NES – Nestin, Equus caballus

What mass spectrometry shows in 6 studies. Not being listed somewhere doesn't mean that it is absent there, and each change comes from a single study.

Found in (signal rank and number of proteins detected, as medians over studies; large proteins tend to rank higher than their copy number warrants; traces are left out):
* myofibroblasts [rank 51 of 3200 (1 study)]
* dental pulp [rank 59 of 880 (1 study)]
* right ventricle [rank 300 of 4600 (1 study)]
* right atrium [rank 300 of 3900 (2 studies, 110 to 480)]
* left atrium [rank 430 of 3100 (3 studies, 160 to 580)]
* left ventricle [rank 590 of 3600 (2 studies, 410 to 780)]
* superficial digital flexor tendon [rank 1100 of 4600 (1 study)]
* deep digital flexor tendon [rank 1100 of 3900 (1 study)]
* common digital extensor tendon [rank 1300 of 3800 (1 study)]